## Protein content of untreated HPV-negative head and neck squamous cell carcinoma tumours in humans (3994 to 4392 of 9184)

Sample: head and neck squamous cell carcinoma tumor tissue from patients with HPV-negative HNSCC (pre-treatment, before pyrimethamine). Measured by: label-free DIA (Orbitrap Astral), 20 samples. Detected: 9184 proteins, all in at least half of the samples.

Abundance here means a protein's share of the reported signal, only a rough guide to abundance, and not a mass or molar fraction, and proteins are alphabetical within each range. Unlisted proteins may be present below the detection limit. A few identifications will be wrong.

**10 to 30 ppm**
symbol	accession	name
AAMDC	Q9H7C9	Mth938 domain-containing protein
AASS	Q9UDR5	Alpha-aminoadipic semialdehyde synthase, mitochondrial
ABHD12	Q8N2K0	Lysophosphatidylserine lipase ABHD12
ABLIM1	O14639	Actin-binding LIM protein 1
ACAP1	Q15027	Arf-GAP with coiled-coil, ANK repeat and PH domain-containing protein 1
ACOX1	Q15067	Peroxisomal acyl-coenzyme A oxidase 1
ACP5	P13686	Tartrate-resistant acid phosphatase type 5
ACSS1	Q9NUB1	Acetyl-coenzyme A synthetase 2-like, mitochondrial
ACSS2	Q9NR19	Acetyl-coenzyme A synthetase, cytoplasmic
ADAM17	P78536	Disintegrin and metalloproteinase domain-containing protein 17
ADD2	P35612	Beta-adducin
ADO	Q96SZ5	2-aminoethanethiol dioxygenase
AGA	P20933	N(4)-(beta-N-acetylglucosaminyl)-L-asparaginase
AIG1	Q9NVV5	Androgen-induced gene 1 protein
AKAP12	Q02952	A-kinase anchor protein 12
ALCAM	Q13740	CD166 antigen
ALG12	Q9BV10	Dol-P-Man:Man(7)GlcNAc(2)-PP-Dol alpha-1,6-mannosyltransferase
AMZ2	Q86W34	Archaemetzincin-2
ANKLE2	Q86XL3	Ankyrin repeat and LEM domain-containing protein 2
ANKS1A	Q92625	Ankyrin repeat and SAM domain-containing protein 1A
AOAH	P28039	Acyloxyacyl hydrolase
AP1G2	O75843	AP-1 complex subunit gamma-like 2
AP1S1	P61966	AP-1 complex subunit sigma-1A
APBA2	Q99767	Amyloid-beta A4 precursor protein-binding family A member 2
APIP	Q96GX9	Methylthioribulose-1-phosphate dehydratase
APOBEC3G	Q9HC16	DNA dC->dU-editing enzyme APOBEC-3G
APOL3	O95236	Apolipoprotein L3
APOM	O95445	Apolipoprotein M
ARFGAP2	Q8N6H7	ADP-ribosylation factor GTPase-activating protein 2
ARHGAP31	Q2M1Z3	Rho GTPase-activating protein 31
ARSB	P15848	Arylsulfatase B
ASCC2	Q9H1I8	Activating signal cointegrator 1 complex subunit 2
ATF6B	Q99941	Cyclic AMP-dependent transcription factor ATF-6 beta
ATP6V0A1	Q93050	V-type proton ATPase 116 kDa subunit a 1
ATP6V0A2	Q9Y487	V-type proton ATPase 116 kDa subunit a 2
BCCIP	Q9P287	BRCA2 and CDKN1A-interacting protein
BDH1	Q02338	D-beta-hydroxybutyrate dehydrogenase, mitochondrial
BIRC2	Q13490	Baculoviral IAP repeat-containing protein 2
BLOC1S3	Q6QNY0	Biogenesis of lysosome-related organelles complex 1 subunit 3
BLTP3B	A0JNW5	Bridge-like lipid transfer protein family member 3B
BNC1	Q01954	Zinc finger protein basonuclin-1
BNIPL	Q7Z465	Bcl-2/adenovirus E1B 19 kDa-interacting protein 2-like protein
BRIX1	Q8TDN6	Ribosome biogenesis protein BRX1 homolog
C6orf132	Q5T0Z8	Uncharacterized protein C6orf132
CAAP1	Q9H8G2	Caspase activity and apoptosis inhibitor 1
CASQ1	P31415	Calsequestrin-1
CCDC93	Q567U6	Coiled-coil domain-containing protein 93
CD55	P08174	Complement decay-accelerating factor
CDC23	Q9UJX2	Cell division cycle protein 23 homolog
CELF2	O95319	CUGBP Elav-like family member 2
CETN2	P41208	Centrin-2
CFHR2	P36980	Complement factor H-related protein 2
CHD2	O14647	Chromodomain-helicase-DNA-binding protein 2
CMPK2	Q5EBM0	UMP-CMP kinase 2, mitochondrial
COG5	Q9UP83	Conserved oligomeric Golgi complex subunit 5
COQ8A	Q8NI60	Atypical kinase COQ8A, mitochondrial
COX7A2L	O14548	Cytochrome c oxidase subunit 7A2-like, mitochondrial
CPSF2	Q9P2I0	Cleavage and polyadenylation specificity factor subunit 2
CYB5R2	Q6BCY4	NADH-cytochrome b5 reductase 2
CYP27A1	Q02318	Sterol 26-hydroxylase, mitochondrial
DARS2	Q6PI48	Aspartate--tRNA ligase, mitochondrial
DCTN6	O00399	Dynactin subunit 6
DDX54	Q8TDD1	ATP-dependent RNA helicase DDX54
DHX29	Q7Z478	ATP-dependent RNA helicase DHX29
DIP2A	Q14689	Disco-interacting protein 2 homolog A
DOCK5	Q9H7D0	Dedicator of cytokinesis protein 5
DSC1	Q08554	Desmocollin-1
DTNB	O60941	Dystrobrevin beta
DUSP23	Q9BVJ7	Dual specificity protein phosphatase 23
EARS2	Q5JPH6	Nondiscriminating glutamyl-tRNA synthetase EARS2, mitochondrial
EFNB2	P52799	Ephrin-B2
EHHADH	Q08426	Peroxisomal bifunctional enzyme
ELAC2	Q9BQ52	Zinc phosphodiesterase ELAC protein 2
EMC10	Q5UCC4	ER membrane protein complex subunit 10
EMC7	Q9NPA0	Endoplasmic reticulum membrane protein complex subunit 7
ERLEC1	Q96DZ1	Endoplasmic reticulum lectin 1
EXOC8	Q8IYI6	Exocyst complex component 8
FABP3	P05413	Fatty acid-binding protein, heart
FAM110A	Q9BQ89	Protein FAM110A
FARP1	Q9Y4F1	FERM, ARHGEF and pleckstrin domain-containing protein 1
FBLN5	Q9UBX5	Fibulin-5
FBXO6	Q9NRD1	F-box only protein 6
FGD6	Q6ZV73	FYVE, RhoGEF and PH domain-containing protein 6
FIP1L1	Q6UN15	Pre-mRNA 3'-end-processing factor FIP1
FUCA1	P04066	Tissue alpha-L-fucosidase
GHDC	Q8N2G8	GH3 domain-containing protein
GLRX5	Q86SX6	Glutaredoxin-related protein 5, mitochondrial
GNAQ	P50148	Guanine nucleotide-binding protein G(q) subunit alpha
GTF3C4	Q9UKN8	General transcription factor 3C polypeptide 4
H1-3	P16402	Histone H1.3
HLA-DMA	P28067	HLA class II histocompatibility antigen, DM alpha chain
HLA-DPB1	P04440	HLA class II histocompatibility antigen, DP beta 1 chain
HSPB7	Q9UBY9	Heat shock protein beta-7
HTATSF1	O43719	17S U2 SnRNP complex component HTATSF1
IFIT2	P09913	Interferon-induced protein with tetratricopeptide repeats 2
IGKV3D-15	A0A087WSY6	Immunoglobulin kappa variable 3D-15
IGSF3	O75054	Immunoglobulin superfamily member 3
INTS14	Q96SY0	Integrator complex subunit 14
ISCU	Q9H1K1	Iron-sulfur cluster assembly enzyme ISCU
ITIH3	Q06033	Inter-alpha-trypsin inhibitor heavy chain H3
ITPKC	Q96DU7	Inositol-trisphosphate 3-kinase C
ITPRID2	P28290	Protein ITPRID2
KCNAB2	Q13303	Voltage-gated potassium channel subunit beta-2
KIF3B	O15066	Kinesin-like protein KIF3B
KLC3	Q6P597	Kinesin light chain 3
LARP4B	Q92615	La-related protein 4B
LMBRD2	Q68DH5	G-protein coupled receptor-associated protein LMBRD2
LOXL1	Q08397	Lysyl oxidase homolog 1
LPXN	O60711	Leupaxin
LRCH4	O75427	Leucine-rich repeat and calponin homology domain-containing protein 4
LSM1	O15116	U6 snRNA-associated Sm-like protein LSm1
LSM7	Q9UK45	U6 snRNA-associated Sm-like protein LSm7
MAIP1	Q8WWC4	m-AAA protease-interacting protein 1, mitochondrial
MAP1A	P78559	Microtubule-associated protein 1A
MARK2	Q7KZI7	Serine/threonine-protein kinase MARK2
METTL13	Q8N6R0	eEF1A lysine and N-terminal methyltransferase
MFSD6	Q6ZSS7	Major facilitator superfamily domain-containing protein 6
MGMT	P16455	Methylated-DNA--protein-cysteine methyltransferase
MGST1	P10620	Microsomal glutathione S-transferase 1
MICU2	Q8IYU8	Calcium uptake protein 2, mitochondrial
MMAB	Q96EY8	Corrinoid adenosyltransferase MMAB
MMGT1	Q8N4V1	ER membrane protein complex subunit 5
MMP2	P08253	72 kDa type IV collagenase
MORF4L1	Q9UBU8	Mortality factor 4-like protein 1
MPI	P34949	Mannose-6-phosphate isomerase
MRPL32	Q9BYC8	Large ribosomal subunit protein bL32m
MRPL57	Q9BQC6	Large ribosomal subunit protein mL63
MRPL9	Q9BYD2	Large ribosomal subunit protein bL9m
MRTFB	Q9ULH7	Myocardin-related transcription factor B
MRTO4	Q9UKD2	mRNA turnover protein 4 homolog
MTA1	Q13330	Metastasis-associated protein MTA1
MTM1	Q13496	Myotubularin
MUC7	Q8TAX7	Mucin-7
MYBPC1	Q00872	Myosin-binding protein C, slow-type
MYOM2	P54296	Myomesin-2
NAXD	Q8IW45	ATP-dependent (S)-NAD(P)H-hydrate dehydratase
NCAPD2	Q15021	Condensin complex subunit 1
NDUFB6	O95139	NADH dehydrogenase [ubiquinone] 1 beta subcomplex subunit 6
NDUFC1	O43677	NADH dehydrogenase [ubiquinone] 1 subunit C1, mitochondrial
NHSL1	Q5SYE7	NHS-like protein 1
NINJ1	Q92982	Ninjurin-1
NISCH	Q9Y2I1	Nischarin
NKTR	P30414	NK-tumor recognition protein
NUDT19	A8MXV4	Acyl-coenzyme A diphosphatase NUDT19
NUMB	P49757	Protein numb homolog
NUP188	Q5SRE5	Nucleoporin NUP188
NUP88	Q99567	Nuclear pore complex protein Nup88
OSBPL2	Q9H1P3	Oxysterol-binding protein-related protein 2
OSBPL5	Q9H0X9	Oxysterol-binding protein-related protein 5
P0DOX3	P0DOX3	Immunoglobulin delta heavy chain
PARP12	Q9H0J9	Protein mono-ADP-ribosyltransferase PARP12
PDS5B	Q9NTI5	Sister chromatid cohesion protein PDS5 homolog B
PHKA2	P46019	Phosphorylase b kinase regulatory subunit alpha, liver isoform
PIK3CD	O00329	Phosphatidylinositol 4,5-bisphosphate 3-kinase catalytic subunit delta isoform
PLCB3	Q01970	1-phosphatidylinositol 4,5-bisphosphate phosphodiesterase beta-3
PLCH2	O75038	1-phosphatidylinositol 4,5-bisphosphate phosphodiesterase eta-2
PLD2	O14939	Phospholipase D2
PLEK	P08567	Pleckstrin
PLEKHA5	Q9HAU0	Pleckstrin homology domain-containing family A member 5
PLEKHG4	Q58EX7	Puratrophin-1
POGLUT1	Q8NBL1	Protein O-glucosyltransferase 1
POLR1A	O95602	DNA-directed RNA polymerase I subunit RPA1
POLR1B	Q9H9Y6	DNA-directed RNA polymerase I subunit RPA2
POLR2L	P62875	DNA-directed RNA polymerases I, II, and III subunit RPABC5
POMP	Q9Y244	Proteasome maturation protein
PPAT	Q06203	Amidophosphoribosyltransferase
PPFIA1	Q13136	Liprin-alpha-1
PPP1R3D	O95685	Protein phosphatase 1 regulatory subunit 3D
PPP4C	P60510	Serine/threonine-protein phosphatase 4 catalytic subunit
PPP4R2	Q9NY27	Serine/threonine-protein phosphatase 4 regulatory subunit 2
PPP5C	P53041	Serine/threonine-protein phosphatase 5
PTGS1	P23219	Prostaglandin G/H synthase 1
PTMS	P20962	Parathymosin
PXDN	Q92626	Peroxidasin homolog
RALBP1	Q15311	RalA-binding protein 1
RCC1L	Q96I51	RCC1-like G exchanging factor-like protein
RFC1	P35251	Replication factor C subunit 1
RFK	Q969G6	Riboflavin kinase
RMC1	Q96DM3	Regulator of MON1-CCZ1 complex
RND3	P61587	Rho-related GTP-binding protein RhoE
RNMT	O43148	mRNA cap guanine-N(7) methyltransferase
RP2	O75695	Protein XRP2
RPP40	O75818	Ribonuclease P protein subunit p40
RRAS	P10301	Ras-related protein R-Ras
RRP9	O43818	U3 small nucleolar RNA-interacting protein 2
SDC4	P31431	Syndecan-4
SDCBP2	Q9H190	Syntenin-2
SEMA4B	Q9NPR2	Semaphorin-4B
SIPA1L2	Q9P2F8	Signal-induced proliferation-associated 1-like protein 2
SLC20A2	Q08357	Sodium-dependent phosphate transporter 2
SLC33A1	O00400	Acetyl-coenzyme A transporter 1
SMARCE1	Q969G3	SWI/SNF-related matrix-associated actin-dependent regulator of chromatin subfamily E member 1
SMG7	Q92540	Nonsense-mediated mRNA decay factor SMG7
SNTB2	Q13425	Beta-2-syntrophin
SOS1	Q07889	Son of sevenless homolog 1
SREK1	Q8WXA9	Splicing regulatory glutamine/lysine-rich protein 1
SUDS3	Q9H7L9	Sin3 histone deacetylase corepressor complex component SDS3
SYNM	O15061	Synemin
TAOK3	Q9H2K8	Serine/threonine-protein kinase TAO3
TASOR2	Q5VWN6	Protein TASOR 2
TELO2	Q9Y4R8	Telomere length regulation protein TEL2 homolog
TFB1M	Q8WVM0	Dimethyladenosine transferase 1, mitochondrial
TFCP2	Q12800	Alpha-globin transcription factor CP2
THBS2	P35442	Thrombospondin-2
THBS4	P35443	Thrombospondin-4
THSD4	Q6ZMP0	Thrombospondin type-1 domain-containing protein 4
THYN1	Q9P016	Thymocyte nuclear protein 1
TINAGL1	Q9GZM7	Tubulointerstitial nephritis antigen-like
TLE3	Q04726	Transducin-like enhancer protein 3
TLK1	Q9UKI8	Serine/threonine-protein kinase tousled-like 1
TMEM87B	Q96K49	Transmembrane protein 87B
TNNC2	P02585	Troponin C, skeletal muscle
TNS4	Q8IZW8	Tensin-4
TOMM5	Q8N4H5	Mitochondrial import receptor subunit TOM5 homolog
TP53I11	O14683	Tumor protein p53-inducible protein 11
TP53RK	Q96S44	EKC/KEOPS complex subunit TP53RK
TRIP12	Q14669	E3 ubiquitin-protein ligase TRIP12
TRMT6	Q9UJA5	tRNA (adenine(58)-N(1))-methyltransferase non-catalytic subunit TRM6
TRPM4	Q8TD43	Transient receptor potential cation channel subfamily M member 4
UBE2G2	P60604	Ubiquitin-conjugating enzyme E2 G2
UNC13D	Q70J99	Protein unc-13 homolog D
UPF2	Q9HAU5	Regulator of nonsense transcripts 2
UPF3B	Q9BZI7	Regulator of nonsense transcripts 3B
USP24	Q9UPU5	Ubiquitin carboxyl-terminal hydrolase 24
VAC14	Q08AM6	Protein VAC14 homolog
VKORC1L1	Q8N0U8	Vitamin K epoxide reductase complex subunit 1-like protein 1
VPS25	Q9BRG1	Vacuolar protein-sorting-associated protein 25
VPS36	Q86VN1	Vacuolar protein-sorting-associated protein 36
VPS39	Q96JC1	Vam6/Vps39-like protein
WASL	O00401	Actin nucleation-promoting factor WASL
WDR26	Q9H7D7	WD repeat-containing protein 26
WNT5A	P41221	Protein Wnt-5a
XPO6	Q96QU8	Exportin-6
ZFR	Q96KR1	Zinc finger RNA-binding protein
ZKSCAN8	Q15776	Zinc finger protein with KRAB and SCAN domains 8
ZNF830	Q96NB3	Zinc finger protein 830
ZNRD2	O60232	Protein ZNRD2
ZW10	O43264	Centromere/kinetochore protein zw10 homolog

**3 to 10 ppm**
symbol	protein_id	description
ABRAXAS2	Q15018	BRISC complex subunit Abraxas 2
ANAPC2	Q9UJX6	Anaphase-promoting complex subunit 2
APOBEC3A	P31941	DNA dC->dU-editing enzyme APOBEC-3A
APPL1	Q9UKG1	DCC-interacting protein 13-alpha
ARMC8	Q8IUR7	Armadillo repeat-containing protein 8
BAZ1B	Q9UIG0	Tyrosine-protein kinase BAZ1B
BCL2L1	Q07817	Bcl-2-like protein 1
BCL6	P41182	B-cell lymphoma 6 protein
BCL9L	Q86UU0	B-cell CLL/lymphoma 9-like protein
BLOC1S5	Q8TDH9	Biogenesis of lysosome-related organelles complex 1 subunit 5
C5orf22	Q49AR2	UPF0489 protein C5orf22
CCDC43	Q96MW1	Coiled-coil domain-containing protein 43
CD163L1	Q9NR16	Scavenger receptor cysteine-rich type 1 protein M160
CD46	P15529	Membrane cofactor protein
CD82	P27701	CD82 antigen
CDC42EP1	Q00587	Cdc42 effector protein 1
CMC2	Q9NRP2	COX assembly mitochondrial protein 2 homolog
CNOT3	O75175	CCR4-NOT transcription complex subunit 3
COMMD7	Q86VX2	COMM domain-containing protein 7
COQ7	Q99807	NADPH-dependent 3-demethoxyubiquinone 3-hydroxylase, mitochondrial
CRISP3	P54108	Cysteine-rich secretory protein 3
CTBP2	P56545	C-terminal-binding protein 2
CTSK	P43235	Cathepsin K
CYB5B	O43169	Cytochrome b5 type B
CYP2S1	Q96SQ9	Cytochrome P450 2S1
DCK	P27707	Deoxycytidine kinase
DDX50	Q9BQ39	ATP-dependent RNA helicase DDX50
DENND3	A2RUS2	DENN domain-containing protein 3
DGLUCY	Q7Z3D6	D-glutamate cyclase, mitochondrial
DIAPH2	O60879	Protein diaphanous homolog 2
DOCK8	Q8NF50	Dedicator of cytokinesis protein 8
DYNLL2	Q96FJ2	Dynein light chain 2, cytoplasmic
EIF2B5	Q13144	Translation initiation factor eIF2B subunit epsilon
ELP1	O95163	Elongator complex protein 1
ELP3	Q9H9T3	Elongator complex protein 3
EMSY	Q7Z589	BRCA2-interacting transcriptional repressor EMSY
EPHX2	P34913	Bifunctional epoxide hydrolase 2
ERCC5	P28715	DNA excision repair protein ERCC-5
F13B	P05160	Coagulation factor XIII B chain
FAM111B	Q6SJ93	Serine protease FAM111B
FAM136A	Q96C01	Protein FAM136A
FCGR2C	P31995	Low affinity immunoglobulin gamma Fc region receptor II-c
FCN1	O00602	Ficolin-1
FST	P19883	Follistatin
FSTL1	Q12841	Follistatin-related protein 1
GALNT1	Q10472	Polypeptide N-acetylgalactosaminyltransferase 1
GALNT7	Q86SF2	N-acetylgalactosaminyltransferase 7
GNPNAT1	Q96EK6	Glucosamine 6-phosphate N-acetyltransferase
GPKOW	Q92917	G-patch domain and KOW motifs-containing protein
GPX8	Q8TED1	Probable glutathione peroxidase 8
GTF2A2	P52657	Transcription initiation factor IIA subunit 2
HECTD3	Q5T447	E3 ubiquitin-protein ligase HECTD3
HINT3	Q9NQE9	Adenosine 5'-monophosphoramidase HINT3
HPR	P00739	Haptoglobin-related protein
HSPB6	O14558	Heat shock protein beta-6
HTT	P42858	Huntingtin
HUS1	O60921	Checkpoint protein HUS1
IK	Q13123	Protein Red
ITGA2B	P08514	Integrin alpha-IIb
ITGB3	P05106	Integrin beta-3
JUNB	P17275	Transcription factor JunB
KIAA2013	Q8IYS2	Uncharacterized protein KIAA2013
KLF16	Q9BXK1	Krueppel-like factor 16
KLHL41	O60662	Kelch-like protein 41
KNTC1	P50748	Kinetochore-associated protein 1
KRT23	Q9C075	Keratin, type I cytoskeletal 23
L2HGDH	Q9H9P8	L-2-hydroxyglutarate dehydrogenase, mitochondrial
LARS2	Q15031	Leucine--tRNA ligase, mitochondrial
LDB3	O75112	LIM domain-binding protein 3
LDLRAP1	Q5SW96	Low density lipoprotein receptor adapter protein 1
LPCAT1	Q8NF37	Lysophosphatidylcholine acyltransferase 1
LRCH1	Q9Y2L9	Leucine-rich repeat and calponin homology domain-containing protein 1
LYPLAL1	Q5VWZ2	Lysophospholipase-like protein 1
MACO1	Q8N5G2	Macoilin
MAGED1	Q9Y5V3	Melanoma-associated antigen D1
MAPK13	O15264	Mitogen-activated protein kinase 13
MCCC1	Q96RQ3	Methylcrotonoyl-CoA carboxylase subunit alpha, mitochondrial
MCFD2	Q8NI22	Multiple coagulation factor deficiency protein 2
MCM3AP	O60318	Germinal-center associated nuclear protein
MFAP1	P55081	Microfibrillar-associated protein 1
MGLL	Q99685	Monoglyceride lipase
MLKL	Q8NB16	Mixed lineage kinase domain-like protein
MOB3A	Q96BX8	MOB kinase activator 3A
MOV10	Q9HCE1	Helicase MOV-10
MROH1	Q8NDA8	Maestro heat-like repeat-containing protein family member 1
MRPS22	P82650	Small ribosomal subunit protein mS22
MRPS28	Q9Y2Q9	Small ribosomal subunit protein bS1m
MTCH1	Q9NZJ7	Mitochondrial carrier homolog 1
MYOM1	P52179	Myomesin-1
MYOT	Q9UBF9	Myotilin
NDE1	Q9NXR1	Nuclear distribution protein nudE homolog 1
NDUFA11	Q86Y39	NADH dehydrogenase [ubiquinone] 1 alpha subcomplex subunit 11
NDUFAF4	Q9P032	NADH dehydrogenase [ubiquinone] 1 alpha subcomplex assembly factor 4
NECTIN4	Q96NY8	Nectin-4
NELFB	Q8WX92	Negative elongation factor B
NELL2	Q99435	Protein kinase C-binding protein NELL2
NFATC2	Q13469	Nuclear factor of activated T-cells, cytoplasmic 2
NFIC	P08651	Nuclear factor 1 C-type
NIF3L1	Q9GZT8	NIF3-like protein 1
NTMT1	Q9BV86	N-terminal Xaa-Pro-Lys N-methyltransferase 1
NUB1	Q9Y5A7	NEDD8 ultimate buster 1
NUBP2	Q9Y5Y2	Cytosolic Fe-S cluster assembly factor NUBP2
NUP58	Q9BVL2	Nucleoporin p58/p45
ODR4	Q5SWX8	Protein odr-4 homolog
OGFOD1	Q8N543	Prolyl 3-hydroxylase OGFOD1
OPA3	Q9H6K4	Optic atrophy 3 protein
PDZD11	Q5EBL8	PDZ domain-containing protein 11
PEX14	O75381	Peroxisomal membrane protein PEX14
PF4	P02776	Platelet factor 4
PI4K2B	Q8TCG2	Phosphatidylinositol 4-kinase type 2-beta
PLPP3	O14495	Phospholipid phosphatase 3
PRAF2	O60831	PRA1 family protein 2
PRKCD	Q05655	Protein kinase C delta type
PTER	Q96BW5	N-acetyltaurine hydrolase
PWP2	Q15269	Periodic tryptophan protein 2 homolog
PYCR3	Q53H96	Pyrroline-5-carboxylate reductase 3
RABEP1	Q15276	Rab GTPase-binding effector protein 1
RABGAP1L	Q5R372	Rab GTPase-activating protein 1-like
RABGEF1	Q9UJ41	Rab5 GDP/GTP exchange factor
RABL6	Q3YEC7	Rab-like protein 6
RBBP5	Q15291	Retinoblastoma-binding protein 5
RCOR3	Q9P2K3	REST corepressor 3
RCSD1	Q6JBY9	CapZ-interacting protein
RHCG	Q9UBD6	Ammonium transporter Rh type C
RPL7L1	Q6DKI1	Ribosomal protein uL30-like
RPS6KA1	Q15418	Ribosomal protein S6 kinase alpha-1
RPS6KA4	O75676	Ribosomal protein S6 kinase alpha-4
RSRC2	Q7L4I2	Arginine/serine-rich coiled-coil protein 2
RYBP	Q8N488	RING1 and YY1-binding protein
SCAF1	Q9H7N4	Splicing factor, arginine/serine-rich 19
SCAMP4	Q969E2	Secretory carrier-associated membrane protein 4
SERPINA4	P29622	Kallistatin
SMPD2	O60906	Sphingomyelin phosphodiesterase 2
SNAP29	O95721	Synaptosomal-associated protein 29
SNX15	Q9NRS6	Sorting nexin-15
SORBS2	O94875	Sorbin and SH3 domain-containing protein 2
SPINK5	Q9NQ38	Serine protease inhibitor Kazal-type 5
STEAP4	Q687X5	Metalloreductase STEAP4
TBCE	Q15813	Tubulin-specific chaperone E
TDRD7	Q8NHU6	Tudor domain-containing protein 7
TEX264	Q9Y6I9	Testis-expressed protein 264
THOC3	Q96J01	THO complex subunit 3
TMOD1	P28289	Tropomodulin-1
TNNI2	P48788	Troponin I, fast skeletal muscle
TNXB	P22105	Tenascin-X
TPRG1L	Q5T0D9	Tumor protein p63-regulated gene 1-like protein
TRIM32	Q13049	E3 ubiquitin-protein ligase TRIM32
TRMT61A	Q96FX7	tRNA (adenine(58)-N(1))-methyltransferase catalytic subunit TRMT61A
TUBGCP4	Q9UGJ1	Gamma-tubulin complex component 4
TXNDC11	Q6PKC3	Thioredoxin domain-containing protein 11
UBL7	Q96S82	Ubiquitin-like protein 7
UBN2	Q6ZU65	Ubinuclein-2
UBQLN4	Q9NRR5	Ubiquilin-4
UHRF1	Q96T88	E3 ubiquitin-protein ligase UHRF1
URM1	Q9BTM9	Ubiquitin-related modifier 1
UTP15	Q8TED0	U3 small nucleolar RNA-associated protein 15 homolog
VAMP5	O95183	Vesicle-associated membrane protein 5
VPS35L	Q7Z3J2	VPS35 endosomal protein-sorting factor-like
WFS1	O76024	Wolframin
ZNF598	Q86UK7	E3 ubiquitin-protein ligase ZNF598
ZNF750	Q32MQ0	Zinc finger protein 750